**Mus musculus Deptor, DEP domain-containing mTOR-interacting protein**

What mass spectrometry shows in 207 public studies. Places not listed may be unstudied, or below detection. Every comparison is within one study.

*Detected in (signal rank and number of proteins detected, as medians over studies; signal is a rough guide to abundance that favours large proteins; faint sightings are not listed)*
primary myoblasts; rank 1100 of 6000 (1 study)
orthotopic ovarian tumor; rank 560 of 930 (1 study)
mini-oocytes; rank 1400 of 6000 (1 study)
pancreas; rank 1600 of 7400 (2 studies, 1300 to 1900)
NCU10K cells; rank 1400 of 3600 (1 study)
immortalized macrophages; rank 1600 of 4900 (1 study)
muscle stem cells; rank 1800 of 5900 (2 studies, 1700 to 1900)
intestinal crypts; rank 1600 of 4100 (1 study)
liver; rank 1900 of 5300 (63 studies, middle half 1600 to 2300)
subcutaneous adipose tissue; rank 2100 of 6200 (2 studies, 1900 to 2400)
adipose tissue; rank 2300 of 6500 (1 study)
stomach; rank 2500 of 7700 (3 studies, 2400 to 3800)
primary neurons; rank 2700 of 9200 (1 study)
colon; rank 2500 of 7500 (5 studies, 1800 to 5500)
brown adipose tissue; rank 2200 of 5600 (6 studies, 1600 to 2800)
quadriceps muscle; rank 1900 of 4200 (2 studies, 740 to 3100)
muscle; rank 1800 of 3500 (1 study)
LLC cells; rank 2200 of 5500 (1 study)
hepatocytes; rank 2700 of 7600 (3 studies, 1400 to 3200)
C2C12 myotubes; rank 1900 of 3700 (4 studies, 1500 to 4100)
visceral adipose tissue; rank 2500 of 6300 (2 studies, 2300 to 2800)
rectus femoris muscle; rank 1700 of 2700 (1 study)
large intestine; rank 2800 of 7300 (1 study)
diaphragm; rank 2600 of 6100 (1 study)
gastric epithelial cells; rank 2200 of 4400 (1 study)
intestinal epithelial cells; rank 2900 of 7300 (1 study)
subcutaneous white adipose tissue; rank 2700 of 6100 (3 studies, 2000 to 3100)
peripheral nerve; rank 1900 of 2900 (1 study)
dorsal root ganglion; rank 3300 of 8800 (2 studies, 3200 to 3400)
pluripotent stem cells; rank 2900 of 7000 (1 study)
skeletal muscle; rank 2300 of 4200 (6 studies, 2100 to 4400)
intestine; rank 3100 of 7600 (3 studies, 2200 to 4700)
pancreatic epithelial cells; rank 2600 of 5400 (1 study)
colon (Mus musculus with Citrobacter rodentium); rank 2500 of 4700 (1 study)
tibialis anterior muscle; rank 1900 of 2800 (1 study)
sciatic nerve; rank 2900 of 6400 (5 studies, 1800 to 3900)
epididymal white adipose tissue; rank 2800 of 6100 (2 studies, 2600 to 3100)
pancreatic islets; rank 3100 of 7200 (4 studies, 2600 to 3400)
gastrocnemius muscle; rank 2400 of 4300 (2 studies, 2000 to 2900)
primary hepatocytes; rank 2600 of 4900 (2 studies, 2000 to 3300)
peritoneal macrophages; rank 3100 of 6800 (1 study)
Y1 cells; rank 2200 of 3400 (1 study)
gonadal adipose tissue; rank 3100 of 6400 (1 study)
full-grown oocytes; rank 2500 of 4200 (1 study)
paw skin; rank 3200 of 6900 (2 studies, 3100 to 3400)
Paneth cells (Mus musculus with Salmonella enterica); rank 2700 of 4600 (1 study)
colon epithelial cells; rank 3300 of 6800 (3 studies, 2900 to 4200)
hippocampus; rank 3400 of 7200 (2 studies, 1200 to 5500)
C2C12 cells; rank 3100 of 6100 (2 studies, 2900 to 3300)
Paneth cells; rank 2700 of 4600 (1 study)
distal colon; rank 3100 of 6000 (1 study)
hepatoma cells; rank 3800 of 8600 (1 study)
lung adenocarcinoma cells; rank 3100 of 5500 (1 study)
kidney; rank 3200 of 5900 (16 studies, middle half 2700 to 3900)
submandibular gland; rank 2600 of 3900 (1 study)
jejunum; rank 3700 of 7600 (2 studies, 2600 to 4700)
small intestine; rank 3300 of 6000 (2 studies)
sublingual gland; rank 2700 of 3900 (1 study)
pancreatic cancer organoids; rank 3100 of 5100 (1 study)
glomeruli; rank 4300 of 9700 (1 study)
embryonic stem cells; rank 3700 of 7200 (6 studies, 2100 to 4400)
bEnd.3 cells; rank 3200 of 5300 (2 studies, 3100 to 3300)
B16 cells; rank 3300 of 5600 (1 study)
CD8+ T cells; rank 3800 of 7700 (1 study)
proximal colon; rank 3400 of 5900 (1 study)
immortalized bone marrow-derived macrophages; rank 3300 of 5600 (2 studies, 2900 to 3700)
cecum; rank 2900 of 4200 (1 study)
BV-2 cells; rank 4000 of 8100 (1 study)
ovary; rank 3700 of 6900 (2 studies, 3400 to 4000)
kidney tubules; rank 3600 of 6100 (2 studies, 3500 to 3700)
ML-1 cells; rank 3900 of 7100 (1 study)
CGR8 cells; rank 3700 of 6000 (1 study)
midbrain; rank 3400 of 5100 (1 study)
lung; rank 4200 of 7400 (6 studies, 2000 to 5900)
glomerulus; rank 3900 of 6200 (2 studies, 3300 to 4400)
ileum; rank 3900 of 6100 (1 study)
LM3 cells; rank 3800 of 5800 (1 study)
thalamus; rank 4700 of 8800 (1 study)
Hepa 1-6 cells; rank 4600 of 7800 (1 study)
pancreatic cancer cells; rank 4400 of 7100 (1 study)
striatum; rank 4200 of 6500 (3 studies, 3000 to 5400)
IMG microglial cells; rank 4700 of 7700 (2 studies, 4500 to 4800)
colon epithelium (Mus musculus with Citrobacter rodentium); rank 4300 of 6300 (1 study)
spleen; rank 5000 of 8300 (5 studies, 4300 to 5600)
RAW264.7 cells; rank 4300 of 6200 (1 study)
fibroblasts; rank 4900 of 7900 (1 study)
gonadal white adipocytes; rank 4900 of 7600 (1 study)
B16-F10 cells; rank 4800 of 7400 (1 study)
somites; rank 5300 of 7800 (1 study)
blood progenitor cells; rank 5500 of 8300 (1 study)
brain; rank 6300 of 9400 (3 studies, 3400 to 6500)

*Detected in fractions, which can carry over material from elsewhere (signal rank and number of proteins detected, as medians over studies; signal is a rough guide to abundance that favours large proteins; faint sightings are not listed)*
liver, post-nuclear supernatant; rank 770 of 3800 (1 study)
liver, cytoplasm; rank 1600 of 6600 (1 study)
cerebral cortex, cytosol; rank 2200 of 8200 (1 study)

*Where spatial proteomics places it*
cytoplasm (UniProt gives lysosome); liver

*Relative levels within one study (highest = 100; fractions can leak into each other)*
liver 100, kidney 49, brain 25
BV-2 cells 100, microglia 18, cultured microglia 3
liver 100, kidney 46, brain 35
liver 100, stomach 75, skeletal muscle 69, subcutaneous white adipose tissue 67, down to brain 20
dorsal root ganglion 100, paw skin 90, sciatic nerve 73, dorsal spinal cord 48

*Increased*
bone marrow-derived macrophages differentiated in vitro with M-CSF from C57BL/6J mice | LPS plus dexamethasone vs LPS alone (24 h) | 2.8-fold (n=4)
brain of C57BL/6J mice | 4 weeks vs 1 week of age | 3.9-fold (n=9)
mouse E14Tg2a embryonic stem cells | CHIR99021 only (PD0325901 withdrawn) for 3 days vs 2iL | 2.1-fold (n=3)
mouse E14 embryonic stem cells | mTOR inhibitor (24 h) vs untreated | 3.3-fold (n=3)
mouse E14 embryonic stem cells | mTOR inhibitor (48 h) vs untreated | 4.8-fold (n=3)
mini-gut organoids grown from mouse Lgr5+ intestinal stem cells in Matrigel | differentiated enterocyte-like state (Wnt inhibition with IWP-2) vs crypt-like state (Wnt stimulation with CHIR99021) | 3.3-fold (n=3)
mini-gut organoids grown in Matrigel from mouse Lgr5+ intestinal stem cells | differentiated (Wnt inhibition, IWP-2) vs crypt-like (Wnt stimulation, CHIR99021) | 3.2-fold (n=3)
cultured mouse keratinocytes co-cultured with dermal fibroblasts | Foxn1 overexpression vs GFP control, both in hypoxia | 2.4-fold
kidney of adult male C57Bl6 mice | 30% caloric restriction vs ad libitum feeding, both with vehicle | 1.9-fold (n=5)
kidney of C57BL/6J mice | 4 weeks vs 1 week of age | 1.5-fold (n=10)
cultured primary mouse mast cells | IgE and IL-33 vs untreated | 1.7-fold (n=4)
cultured primary mouse mast cells | IL-4 and IL-33 vs untreated | 1.6-fold (n=4)
mouse embryonic fibroblast (MEF) cells | osmotic stress (sucrose 450 mosm/L, 24 h) vs control medium, both mock transfected | quantified only in mock osmotic (n=5)
mouse embryonic fibroblast (MEF) cells | osmotic stress (sucrose 450 mosm/L, 24 h) vs control medium, both Bpgm knockdown | quantified only in siBPGM osmotic (n=5)
mouse MH22a hepatoma cells | tirapazamine-resistant subline (kept in 5 µM tirapazamine) vs parental line | 1.7-fold (n=3)
oocyte-like cells (mini-oocytes) induced in culture from mouse embryonic stem cells vs fully grown oocytes collected from ovaries of mice | 4F mini-oocytes (day 21) vs in vivo fully grown oocytes | 4.1-fold (n=3)
oocyte-like cells (mini-oocytes) induced in culture from mouse embryonic stem cells vs fully grown oocytes collected from ovaries of mice | 8F mini-oocytes (day 21) vs in vivo fully grown oocytes | 4.1-fold (n=3)
primary hepatocytes isolated from liver of adult male C57BL/6NTac mice and 2D-cultured vs liver of adult male C57BL/6NTac mice | 24 h 2D culture of primary hepatocytes vs whole liver | quantified only in Cultured 24 h (n=8)

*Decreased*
mouse brain endothelial bEnd.3 cells | 5 uM corticosterone (24 h) vs medium control | 1.5-fold (n=5)
FACS-sorted blood progenitor cells from mice | GATA-2 -77 enhancer mutant vs wild type | 1.8-fold (n=3)
cytoplasmic fraction of bone marrow cells from INR leukemic mice co-cultured with bone marrow endothelial cells | Compound 27 Elovl1 inhibitor (5 days) vs vehicle | 1.9-fold (n=3)
bone marrow-derived macrophages differentiated in vitro with M-CSF from C57BL/6J mice | LPS (10 ng/ml, 24 h) vs untreated | 2-fold (n=4)
C2C12 mouse myotubes | sorafenib vs DMSO | 8.4-fold (n=3)
EpCAM+ colonic epithelial cells sorted from distal colon of C57BL/6 mice | wild-type C. rodentium-attached cells (6 dpi) vs uninfected | 1.7-fold (n=3)
EpCAM+ colonic epithelial cells sorted from distal colon of C57BL/6 mice | CRM12 C. rodentium-attached cells (6 dpi) vs uninfected | 1.7-fold (n=3)
mouse E14Tg2a embryonic stem cells | serum/LIF steady state vs 2iL ground state | 2.6-fold (n=3)
mouse E14Tg2a embryonic stem cells | 2iL to serum/LIF for 1 day vs 2iL | 3.2-fold (n=3)
mouse E14Tg2a embryonic stem cells | 2iL to serum/LIF for 3 days vs 2iL | 2-fold (n=3)
epiblast-like cells differentiated for 48 h from mouse J1 embryonic stem cells vs naive mouse J1 embryonic stem cells cultured in 2i/LIF | epiblast-like cells (48 h differentiation) vs naive embryonic stem cells, both wild type | 1.6-fold (n=3)
mouse embryonic stem cell-derived gastruloids | 120 h vs 0 h | 1.8-fold (n=3)
mouse Hepa1-6 hepatoma cells | 6-AN/Cys@ZIF-8 (24 h) vs untreated | 2.8-fold (n=4)
primary hepatocytes isolated from mouse liver, cultured | Lrrc58 siRNA A vs scramble siRNA | 1.4-fold (n=5)
primary hepatocytes isolated from mouse liver, cultured | Lrrc58 siRNA B vs scramble siRNA | 1.5-fold (n=5)
immortalized adult-derived mouse microglial (IMG) cells | LPS (24 h) vs untreated, in wild type cells | 2.5-fold (n=3)
immortalized adult-derived mouse microglial (IMG) cells | LPS (24 h) vs untreated, in Kdm5b knockout cells | 2.5-fold (n=3)
immortalized mouse macrophages (wild type) | LPS (6 h) vs untreated | 2.4-fold (n=3)
immortalized mouse macrophages (wild type) | LPS (24 h) vs untreated | 2.1-fold (n=3)
immortalized mouse macrophages with CRISPR MARCKS knockout | LPS (6 h) vs untreated, in MARCKS knockout cells | 2.9-fold (n=3)
immortalized mouse macrophages with CRISPR MARCKS knockout | LPS (24 h) vs untreated, in MARCKS knockout cells | 3.3-fold (n=3)
Lin-negative leukemia stem cells sorted from spleens of leukemic mice | Slc6a6 (TauT) knockout vs wild type | 1.7-fold (n=5)
liver of C57BL/6N-background mice | Apc/Smad4 intestinal cancer cachexia vs wild-type littermates, males | 1.3-fold (n=2)
liver of mice | HPRT1 DsiRNA lipid nanoparticles vs no lipid nanoparticles, LDLR knockout | 2.9-fold (n=3)
livers of adult female mice after 24 h fasting | hepatocyte Tsc1 knockout with RagA GTP vs wild type | 1.5-fold (n=4)
cytoplasmic fraction of livers from 3-month-old C57BL/6 mice | hepatocyte-specific Atg7 knockout vs control | 1.6-fold
cultured primary mouse mast cells | IgE and IL-4 vs untreated | quantified only in untreated (n=4)

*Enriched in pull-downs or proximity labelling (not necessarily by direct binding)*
anti-PROX1 and control IgG chromatin pull-downs from crosslinked nuclear extracts of liver of adult C57BL/6N mice | PROX1 pull-down vs control IgG | quantified only in PROX1 (n=4)

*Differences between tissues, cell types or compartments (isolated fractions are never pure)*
extracellular vesicles from mouse 4T1 breast cancer cells | MoVes vs small EVs | 3.5-fold lower (n=3)
Mus musculus | dorsal spinal cord vs dorsal root ganglia | 2.1-fold lower (n=6)
Mus musculus | kidney vs brain | 1.9-fold higher (n=2)
Mus musculus | kidney vs brain | 1.3-fold higher (n=2)
Mus musculus nuclear extract | kidney vs liver, ZT4 | 1.8-fold lower (n=3)
Mus musculus nuclear extract | kidney vs liver, ZT7 | 2.6-fold lower (n=3)
Mus musculus | liver vs brain | 4-fold higher (n=2)
Mus musculus | liver vs brain | 2.9-fold higher (n=2)
Mus musculus nuclear extract | lung vs liver, ZT7 | 4-fold lower (n=3)
Mus musculus nuclear extract | lung vs liver, ZT10 | 4.5-fold lower (n=3)

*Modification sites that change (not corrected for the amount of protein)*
S235 phosphorylation (Q570Y9): mouse 3T3-L1 adipocytes differentiated in culture | chronic insulin vs untreated, both insulin-stimulated | 1.8-fold lower (n=4)
S235 phosphorylation (Q570Y9): mouse 3T3-L1 adipocytes differentiated in culture | TNF vs untreated, both insulin-stimulated | 2.2-fold lower (n=4)
S235 phosphorylation (Q570Y9): mouse 3T3-L1 adipocytes differentiated in culture | dexamethasone vs untreated, both unstimulated | 1.9-fold lower (n=4)
S235 phosphorylation (Q570Y9): mouse 3T3-L1 adipocytes differentiated in culture | TNF vs untreated, both unstimulated | 1.9-fold lower (n=4)
S235 phosphorylation (Q570Y9): Erk1-knockout, Erk2-null mouse embryonic stem cells expressing analogue-sensitive Erk2 Q103A and inducible cRAF-ErT2 | 1-NM-PP1 vs DMSO pretreatment, both with 4OHT induction | 1.5-fold higher (n=3)
S244 phosphorylation (Q570Y9): 3T3-L1 adipocytes differentiated in culture from fibroblasts | BCNU and auranofin (2 h) vs untreated, both without insulin | 3-fold lower (n=4)
S244 phosphorylation (Q570Y9): 3T3-L1 adipocytes differentiated in culture from fibroblasts | BCNU and auranofin (2 h) vs untreated, both stimulated with insulin | 3.2-fold lower (n=4)
S244 phosphorylation (Q570Y9): mouse 3T3-L1 adipocytes differentiated in culture | insulin (100 nM, 10 min) vs no insulin, in control cells | 1.6-fold lower (n=6)
S244 phosphorylation (Q570Y9): mouse 3T3-L1 adipocytes differentiated in culture | dexamethasone vs untreated, both unstimulated | 2.2-fold lower (n=4)
S244 phosphorylation (Q570Y9): mouse 3T3-L1 adipocytes differentiated in culture | antimycin A vs untreated, both unstimulated | 1.8-fold lower (n=4)
S244 phosphorylation (Q570Y9): mouse embryonic stem cells (E14TG2a) differentiated towards epiblast-like cells | 30 min of epiblast-like cell induction vs untreated | 10-fold lower (n=4)
S244 phosphorylation (Q570Y9): mouse embryonic stem cells (E14TG2a) differentiated towards epiblast-like cells | 1 h of epiblast-like cell induction vs untreated | 7.3-fold lower (n=4)
S252 phosphorylation (Q570Y9): isolated pancreatic islets of mice | norepinephrine (30 min) vs untreated | 2.3-fold lower (n=3)
S255 phosphorylation (Q570Y9): cortex of 4-6 week-old mice | TrkC D240A;D242A knock-in vs wild type | 1.3-fold higher (n=4)
S265 phosphorylation (Q570Y9): mouse 3T3-L1 adipocytes differentiated in culture | chronic insulin vs untreated, both insulin-stimulated | 6.8-fold lower (n=4)
S265 phosphorylation (Q570Y9): mouse 3T3-L1 adipocytes differentiated in culture | dexamethasone vs untreated, both unstimulated | 2.6-fold lower (n=4)
S265 phosphorylation (Q570Y9): mouse Ba/F3 pro-B cells expressing JAK2 | JAK2 V617F vs wild-type JAK2, both untreated | quantified only in WT untreated (n=4)
S265 phosphorylation (Q570Y9): cultured hippocampal neurons from mouse embryos (DIV21) | high KCl (56 mM, 5 min) vs low KCl (5.6 mM, 5 min) | 1.6-fold lower (n=4)
S267 phosphorylation (Q570Y9): mouse 3T3-L1 adipocytes differentiated in culture | insulin (100 nM, 10 min) vs no insulin, in TNF-treated cells | 4.9-fold higher (n=4)
S267 phosphorylation (Q570Y9): mouse 3T3-L1 adipocytes differentiated in culture | chronic insulin vs untreated, both insulin-stimulated | 6.3-fold lower (n=4)
S267 phosphorylation (Q570Y9): mouse 3T3-L1 adipocytes differentiated in culture | dexamethasone vs untreated, both insulin-stimulated | 3.1-fold lower (n=4)
S267 phosphorylation (Q570Y9): mouse 3T3-L1 adipocytes differentiated in culture | TNF vs untreated, both insulin-stimulated | 2.5-fold lower (n=4); this study has 2 more such comparisons
S280 phosphorylation (Q570Y9): mouse NMuMG mammary epithelial cells stably expressing the indicated construct | Fgfr2 lacking exon 18 overexpression vs GFP | 1.5-fold lower (n=4)
T234 phosphorylation (Q570Y9): Erk1-knockout, Erk2-null mouse embryonic stem cells expressing analogue-sensitive Erk2 Q103A and inducible cRAF-ErT2 | 1-NM-PP1 vs DMSO pretreatment, both with 4OHT induction | 2-fold higher (n=3)